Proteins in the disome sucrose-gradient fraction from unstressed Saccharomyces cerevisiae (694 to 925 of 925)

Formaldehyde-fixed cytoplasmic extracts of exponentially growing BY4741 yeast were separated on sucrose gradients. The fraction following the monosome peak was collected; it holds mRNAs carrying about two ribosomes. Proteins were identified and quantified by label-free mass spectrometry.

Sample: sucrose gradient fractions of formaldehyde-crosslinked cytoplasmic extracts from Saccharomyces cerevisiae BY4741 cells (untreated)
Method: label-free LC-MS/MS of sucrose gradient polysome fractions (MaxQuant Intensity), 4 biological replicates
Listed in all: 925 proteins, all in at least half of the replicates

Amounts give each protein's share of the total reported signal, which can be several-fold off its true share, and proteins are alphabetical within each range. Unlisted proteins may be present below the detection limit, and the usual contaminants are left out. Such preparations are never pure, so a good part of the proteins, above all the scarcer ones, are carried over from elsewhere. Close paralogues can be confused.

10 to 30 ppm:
ABP140 – tRNA(Thr) (cytosine(32)-N(3))-methyltransferase [usual location: cytoplasm and cytoskeleton]
ADH4 – Alcohol dehydrogenase 4 [usual location: mitochondrion]
AIM9 – Altered inheritance of mitochondria protein 9, mitochondrial [usual location: mitochondrion]
ALB1 – Ribosome biogenesis protein ALB1 [usual location: cytoplasm and nucleus]
APE1 – Vacuolar aminopeptidase 1 [usual location: vacuole]
ARF2 – ADP-ribosylation factor 2 [usual location: Golgi]
ARG7 – Arginine biosynthesis bifunctional protein ArgJ, mitochondrial [usual location: mitochondrion]
ARL1 – ADP-ribosylation factor-like protein 1 [usual location: Golgi]
ARO7 – Chorismate mutase [usual location: cytoplasm]
ASF1 – Histone chaperone ASF1 [usual location: nucleus]
BCH1 – Protein BCH1 [usual location: Golgi]
BCY1 – cAMP-dependent protein kinase regulatory subunit [usual location: cytoplasm and nucleus]
BRX1 – Ribosome biogenesis protein BRX1 [usual location: nucleus and nucleolus]
CBF5 – H/ACA ribonucleoprotein complex subunit CBF5 [usual location: nucleus and nucleolus]
CKA2 – Casein kinase II subunit alpha'
COY1 – Protein CASP [usual location: Golgi]
CPS1 – Carboxypeptidase S [usual location: vacuole]
CRN1 – Coronin-like protein
CSL4 – Exosome complex component CSL4 [usual location: cytoplasm and nucleus]
DOG1/DOG2 – 2-deoxyglucose-6-phosphate phosphatase 1
ECM29 – Proteasome component ECM29 [usual location: cytoplasm and nucleus]
ECM32 – Putative ATP-dependent RNA helicase ECM32 [usual location: cytoplasm]
EHT1 – Medium-chain fatty acid ethyl ester synthase/esterase 2
EMW1 – Essential for maintenance of the cell wall protein 1 [usual location: cytoplasm and nucleus]
ENP1 – Essential nuclear protein 1 [usual location: cytoplasm and nucleus]
ERG11 – Lanosterol 14-alpha demethylase CYP51 [usual location: endoplasmic reticulum]
ERV25 – Endoplasmic reticulum vesicle protein 25 [usual location: endoplasmic reticulum and Golgi]
ERV46 – ER-derived vesicles protein ERV46 [usual location: endoplasmic reticulum and Golgi]
FCY1 – Cytosine deaminase [usual location: cytoplasm and nucleus]
GCD7 – Translation initiation factor eIF2B subunit beta [usual location: cytoplasm and cytosol]
GCN3 – Translation initiation factor eIF2B subunit alpha [usual location: cytoplasm and cytosol]
GCV1 – Aminomethyltransferase, mitochondrial [usual location: mitochondrion]
GPD2 – Glycerol-3-phosphate dehydrogenase [NAD(+)] 2, mitochondrial [usual location: cytoplasm and mitochondrion]
GRX1 – Glutaredoxin-1 [usual location: cytoplasm and nucleus]
GRX3 – Monothiol glutaredoxin-3
HBS1 – Elongation factor 1 alpha-like protein [usual location: cytoplasm]
HEL2 – E3 ubiquitin-protein ligase HEL2 [usual location: cytoplasm]
HIS3 – Imidazoleglycerol-phosphate dehydratase
HNT1 – Adenosine 5'-monophosphoramidase HNT1
HSP78 – Heat shock protein 78, mitochondrial [usual location: mitochondrion]
HYR1 – Glutathione peroxidase-like peroxiredoxin HYR1 [usual location: cytoplasm and mitochondrion]
LEM3 – Phospholipid-transporting ATPase accessory subunit LEM3 [usual location: cell membrane]
LSP1 – Sphingolipid long chain base-responsive protein LSP1 [usual location: cytoplasm and cell cortex]
LYS1 – Saccharopine dehydrogenase [NAD(+), L-lysine-forming] [usual location: peroxisome]
MDM20 – N-terminal acetyltransferase B complex subunit MDM20 [usual location: cytoplasm]
MET22 – 3'(2'),5'-bisphosphate nucleotidase [usual location: cytoplasm and nucleus]
MET7 – Folylpolyglutamate synthase [usual location: mitochondrion and cytoplasm]
MEU1 – S-methyl-5'-thioadenosine phosphorylase [usual location: cytoplasm and nucleus]
MGM101 – Mitochondrial genome maintenance protein MGM101 [usual location: mitochondrion]
MOT1 – TATA-binding protein-associated factor MOT1 [usual location: mitochondrion and nucleus]
MSH4 – MutS protein homolog 4
MTD1 – Methylenetetrahydrofolate dehydrogenase [NAD(+)] [usual location: cytoplasm and nucleus]
OXP1 – 5-oxoprolinase [usual location: cytoplasm]
PEP1 – Vacuolar protein sorting/targeting protein VPS10 [usual location: Golgi and prevacuolar compartment membrane]
PET9 – ADP,ATP carrier protein 2 [usual location: mitochondrion]
PHO90 – Low-affinity phosphate transporter PHO90 [usual location: membrane]
PNO1 – Pre-rRNA-processing protein PNO1 [usual location: cytoplasm and nucleus]
PRE4 – Proteasome subunit beta type-7 [usual location: cytoplasm and nucleus]
PRS4 – Ribose-phosphate pyrophosphokinase 4 [usual location: cytoplasm]
PRS5 – Ribose-phosphate pyrophosphokinase 5 [usual location: cytoplasm]
PTC3 – Protein phosphatase 2C homolog 3 [usual location: cytoplasm and nucleus]
PWP1 – Periodic tryptophan protein 1
PYC1 – Pyruvate carboxylase 1 [usual location: cytoplasm]
PYC2 – Pyruvate carboxylase 2 [usual location: cytoplasm]
QNS1 – Glutamine-dependent NAD(+) synthetase
QRI1 – UDP-N-acetylglucosamine pyrophosphorylase [usual location: cytoplasm]
RAD23 – UV excision repair protein RAD23 [usual location: nucleus and cytoplasm]
RFA1 – Replication factor A protein 1 [usual location: nucleus]
RIO2 – Serine/threonine-protein kinase RIO2 [usual location: cytoplasm and nucleus]
RPB5 – DNA-directed RNA polymerases I, II, and III subunit RPABC1 [usual location: nucleus]
RPC82 – DNA-directed RNA polymerase III subunit RPC3 [usual location: cytoplasm and nucleus]
RPF1 – Ribosome production factor 1 [usual location: nucleus and nucleolus]
RPL21A – Large ribosomal subunit protein eL21A [usual location: cytoplasm]
RPL21B – Large ribosomal subunit protein eL21B [usual location: cytoplasm]
RPN12 – 26S proteasome regulatory subunit RPN12
RSP5 – E3 ubiquitin-protein ligase RSP5 [usual location: cytoplasm and nucleus]
SAR1 – Small COPII coat GTPase SAR1 [usual location: cytoplasmic vesicle and copii-coated vesicle membrane]
SCS2 – Vesicle-associated membrane protein-associated protein SCS2 [usual location: endoplasmic reticulum and nucleus]
SCW4 – Probable family 17 glucosidase SCW4 [usual location: secreted and cell wall]
SEC13 – Protein transport protein SEC13 [usual location: cytoplasmic vesicle and copii-coated vesicle membrane]
SEC31 – Protein transport protein SEC31 [usual location: cytoplasmic vesicle and copii-coated vesicle membrane]
SHP1 – UBX domain-containing protein 1 [usual location: nucleus and cytoplasm]
SLA2 – Protein SLA2 [usual location: cell membrane and cytoplasm]
SMI1 – Cell wall assembly regulator SMI1 [usual location: nucleus]
SNF4 – 5'-AMP-activated protein kinase subunit gamma [usual location: nucleus and cytoplasm]
SQT1 – Ribosome assembly protein SQT1
SRP68 – Signal recognition particle subunit SRP68 [usual location: cytoplasm and nucleus]
SRV2 – Adenylyl cyclase-associated protein [usual location: cytoplasm and cytoskeleton]
SSH1 – Sec sixty-one protein homolog [usual location: endoplasmic reticulum]
STE4 – Guanine nucleotide-binding protein subunit beta
SVF1 – Ceramide-binding protein SVF1 [usual location: Golgi and endoplasmic reticulum]
SYH1 – SMY2 homolog 2 [usual location: cytoplasm]
TPS3 – Trehalose synthase complex regulatory subunit TPS3 [usual location: cytoplasm]
TRM82 – tRNA (guanine-N(7)-)-methyltransferase non-catalytic subunit TRM82 [usual location: nucleus]
TUP1 – General transcriptional corepressor TUP1 [usual location: nucleus]
TY1B-OL – Transposon Ty1-OL Gag-Pol polyprotein [usual location: cytoplasm and nucleus]
UBC4/UBC5 – Ubiquitin-conjugating enzyme E2 4
UBP6 – Ubiquitin carboxyl-terminal hydrolase 6
URA8 – CTP synthase 2 [usual location: cytoplasm]
UTP10 – U3 small nucleolar RNA-associated protein 10 [usual location: nucleus and nucleolus]
VCX1 – Vacuolar calcium ion transporter [usual location: vacuole]
YBL036C – Pyridoxal phosphate homeostasis protein [usual location: cytoplasm and nucleus]
YGR210C – Uncharacterized GTP-binding protein YGR210C
YHI9 – Uncharacterized isomerase YHI9
YKT6 – Synaptobrevin homolog YKT6 [usual location: cell membrane]
YLR419W – Putative ATP-dependent RNA helicase YLR419W [usual location: cytoplasm]
YOL098C – Uncharacterized protein YOL098C

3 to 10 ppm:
ACO2 – Homocitrate dehydratase, mitochondrial [usual location: mitochondrion]
AIM29 – Altered inheritance rate of mitochondria protein 29 [usual location: cytoplasm]
AMD1 – AMP deaminase
ARC18 – Actin-related protein 2/3 complex subunit 3 [usual location: cytoplasm and cytoskeleton]
ARI1 – NADPH-dependent aldehyde reductase ARI1 [usual location: cytoplasm and nucleus]
AUR1 – Inositol phosphorylceramide synthase catalytic subunit AUR1 [usual location: Golgi]
AVT7 – Vacuolar amino acid transporter 7 [usual location: vacuole]
BAT2 – Branched-chain-amino-acid aminotransferase, cytosolic [usual location: cytoplasm]
BCP1 – Protein BCP1 [usual location: cytoplasm and nucleus]
BDH1 – (R,R)-butanediol dehydrogenase [usual location: cytoplasm]
BNA3 – Probable kynurenine--oxoglutarate transaminase BNA3 [usual location: cytoplasm and mitochondrion]
BNA5 – Kynureninase [usual location: cytoplasm and nucleus]
BRE5 – UBP3-associated protein BRE5
CAP2 – F-actin-capping protein subunit beta [usual location: cytoplasm and cytoskeleton]
CCP1 – Cytochrome c peroxidase, mitochondrial [usual location: mitochondrion]
CDC1 – Cell division control protein 1 [usual location: membrane]
CDC10 – Cell division control protein 10 [usual location: membrane and bud neck]
CDC12 – Cell division control protein 12 [usual location: membrane and bud neck]
CSE1 – Importin alpha re-exporter [usual location: cytoplasm and nucleus]
CUE5 – Ubiquitin-binding protein CUE5 [usual location: cytoplasm]
DBP9 – ATP-dependent RNA helicase DBP9 [usual location: nucleus and nucleolus]
DNF1 – Phospholipid-transporting ATPase DNF1 [usual location: cell membrane and endosome membrane]
DTD1 – D-aminoacyl-tRNA deacylase [usual location: cytoplasm]
ELO2 – Fatty acid elongase 2 [usual location: endoplasmic reticulum]
ERV41 – ER-derived vesicles protein ERV41 [usual location: endoplasmic reticulum and Golgi]
FOL1 – Folic acid synthesis protein FOL1 [usual location: mitochondrion]
GAD1 – Glutamate decarboxylase
GCD14 – tRNA (adenine(58)-N(1))-methyltransferase catalytic subunit TRM61 [usual location: nucleus]
GCV2 – Glycine dehydrogenase (decarboxylating), mitochondrial [usual location: mitochondrion]
GET4 – Golgi to ER traffic protein 4 [usual location: cytoplasm]
GOR1 – Glyoxylate reductase 1 [usual location: cytoplasm and nucleus]
GPX2 – Glutathione peroxidase-like peroxiredoxin 2 [usual location: cytoplasm and nucleus]
GRE2 – NADPH-dependent methylglyoxal reductase GRE2 [usual location: cytoplasm and nucleus]
GSF2 – Glucose-signaling factor 2 [usual location: endoplasmic reticulum]
HEM3 – Porphobilinogen deaminase
HGH1 – Protein HGH1
HMT1 – Protein arginine N-methyltransferase 1 [usual location: nucleus]
HOM3 – Aspartokinase
HPM1 – Histidine protein methyltransferase 1 [usual location: cytoplasm and nucleus]
IDP3/IDP2 – Isocitrate dehydrogenase [NADP]
IMP3 – U3 small nucleolar ribonucleoprotein protein IMP3 [usual location: nucleus and nucleolus]
INP53 – Polyphosphatidylinositol phosphatase INP53 [usual location: cytoplasm]
IRC24 – Benzil reductase ((S)-benzoin forming) IRC24
KAP104 – Importin subunit beta-2 [usual location: cytoplasm and nucleus]
LYS21 – Homocitrate synthase, mitochondrial [usual location: mitochondrion]
LYS4 – Homoaconitase, mitochondrial [usual location: mitochondrion]
MDH2 – Malate dehydrogenase, cytoplasmic [usual location: cytoplasm]
MTR4 – ATP-dependent RNA helicase DOB1 [usual location: nucleus]
NAB6 – RNA-binding protein NAB6 [usual location: cytoplasm]
NOC3 – Nucleolar complex-associated protein 3 [usual location: nucleus and nucleolus]
NSA2 – Ribosome biogenesis protein NSA2 [usual location: nucleus and nucleolus]
NTH1 – Cytosolic neutral trehalase [usual location: cytoplasm]
OPI3 – Phosphatidyl-N-methylethanolamine N-methyltransferase [usual location: endoplasmic reticulum and mitochondrion]
PAN6 – Pantoate--beta-alanine ligase [usual location: cytoplasm and nucleus]
PHO3 – Constitutive acid phosphatase
PMT2 – Dolichyl-phosphate-mannose--protein mannosyltransferase 2 [usual location: endoplasmic reticulum]
PNP1 – Purine nucleoside phosphorylase
POB3 – FACT complex subunit POB3 [usual location: nucleus and chromosome]
PPN1 – Endopolyphosphatase [usual location: vacuole and cytoplasm]
PPX1 – Polyphosphatase
PRD1 – Saccharolysin [usual location: cytoplasm]
PRO1 – Glutamate 5-kinase [usual location: cytoplasm]
PTC2 – Protein phosphatase 2C homolog 2 [usual location: nucleus and cytoplasm]
RAI1 – Decapping nuclease RAI1 [usual location: nucleus]
REE1 – Regulation of enolase protein 1 [usual location: cytoplasm]
RFC3 – Replication factor C subunit 3 [usual location: nucleus]
RHO1 – GTP-binding protein RHO1 [usual location: cell membrane and endosome membrane]
RKR1 – E3 ubiquitin-protein ligase listerin [usual location: nucleus and cytoplasm]
RTG2 – Retrograde regulation protein 2
SDS23 – Protein SDS23 [usual location: cytoplasm and nucleus]
SEC61 – Protein transport protein SEC61 [usual location: endoplasmic reticulum]
SFB3 – SED5-binding protein 3 [usual location: cytoplasm and Golgi]
SPE1 – Ornithine decarboxylase [usual location: cytoplasm]
SPE2 – S-adenosylmethionine decarboxylase proenzyme
SPT6 – Transcription elongation factor SPT6 [usual location: nucleus and chromosome]
SST2 – Protein SST2
STO1 – Nuclear cap-binding protein complex subunit 1 [usual location: nucleus and cytoplasm]
TMA16 – Translation machinery-associated protein 16 [usual location: nucleus]
TPA1 – Prolyl 3,4-dihydroxylase TPA1 [usual location: nucleus]
TPD3 – Protein phosphatase PP2A regulatory subunit A
TRM11 – tRNA (guanine(10)-N(2))-methyltransferase [usual location: cytoplasm]
TRM3 – tRNA (guanosine(18)-2'-O)-methyltransferase [usual location: cytoplasm]
TRS23 – Trafficking protein particle complex subunit 23 [usual location: Golgi and endoplasmic reticulum]
TUM1 – Thiosulfate sulfurtransferase TUM1 [usual location: mitochondrion and cytoplasm]
UBC1 – Ubiquitin-conjugating enzyme E2 1
UTP22 – U3 small nucleolar RNA-associated protein 22 [usual location: nucleus and nucleolus]
VPS21 – Vacuolar protein sorting-associated protein 21 [usual location: endosome membrane and mitochondrion]
YBL055C – Deoxyribonuclease Tat-D [usual location: cytoplasm]
YCR051W – Ankyrin repeat-containing protein YCR051W
YIF1 – Protein transport protein YIF1 [usual location: endoplasmic reticulum and Golgi]
YJL055W – LOG family protein YJL055W
YOL057W – Probable dipeptidyl peptidase 3 [usual location: cytoplasm]
ZEO1 – Protein ZEO1 [usual location: cell membrane]

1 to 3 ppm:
BNA1 – 3-hydroxyanthranilate 3,4-dioxygenase [usual location: cytoplasm and nucleus]
BNA7 – Kynurenine formamidase
CIT2 – Citrate synthase, peroxisomal [usual location: cytoplasm and peroxisome]
CWH41 – Mannosyl-oligosaccharide glucosidase [usual location: endoplasmic reticulum]
DOA1 – Protein DOA1 [usual location: nucleus and cytoplasm]
EBP2 – rRNA-processing protein EBP2 [usual location: nucleus and nucleolus]
EDE1 – EH domain-containing and endocytosis protein 1 [usual location: cytoplasm]
ERG12 – Mevalonate kinase [usual location: cytoplasm and cytosol]
GGA2 – ADP-ribosylation factor-binding protein GGA2 [usual location: Golgi]
GLO3 – ADP-ribosylation factor GTPase-activating protein GLO3 [usual location: Golgi]
GPH1 – Glycogen phosphorylase [usual location: cytoplasm and cytosol]
HCA4 – ATP-dependent RNA helicase HCA4 [usual location: nucleus and nucleolus]
IKI1 – Elongator complex protein 5 [usual location: cytoplasm and nucleus]
LEC1 – PX domain-containing protein LEC1 [usual location: endoplasmic reticulum and lipid droplet]
MCA1 – Metacaspase-1 [usual location: cytoplasm and nucleus]
NAS6 – Probable 26S proteasome regulatory subunit p28
NMA111 – Pro-apoptotic serine protease NMA111 [usual location: nucleus]
NOB1 – 20S-pre-rRNA D-site endonuclease NOB1 [usual location: cytoplasm and nucleus]
NPA3 – GPN-loop GTPase 1 [usual location: cytoplasm]
NPL4 – Nuclear protein localization protein 4 [usual location: cytoplasm and perinuclear region]
PPH22 – Serine/threonine-protein phosphatase PP2A-2 catalytic subunit
PSE1 – Importin subunit beta-3 [usual location: cytoplasm and nucleus]
RPN13 – 26S proteasome regulatory subunit RPN13 [usual location: cytoplasm and nucleus]
SFH5 – Phosphatidylinositol transfer protein SFH5 [usual location: cytoplasm and endoplasmic reticulum]
SPB1 – 27S pre-rRNA (guanosine(2922)-2'-O)-methyltransferase [usual location: nucleus and nucleolus]
STT3 – Dolichyl-diphosphooligosaccharide--protein glycosyltransferase subunit STT3 [usual location: endoplasmic reticulum]
TOP2 – DNA topoisomerase 2 [usual location: nucleus]
TRS33 – Trafficking protein particle complex subunit 33 [usual location: Golgi and endoplasmic reticulum]
UGA1 – 4-aminobutyrate aminotransferase [usual location: cytoplasm]
VIP1 – Inositol hexakisphosphate and diphosphoinositol-pentakisphosphate kinase [usual location: cytoplasm and cytoskeleton]
VPS74 – Vacuolar protein sorting-associated protein 74 [usual location: Golgi]
YKR018C – IML2-like protein YKR018C [usual location: cytoplasm and nucleus]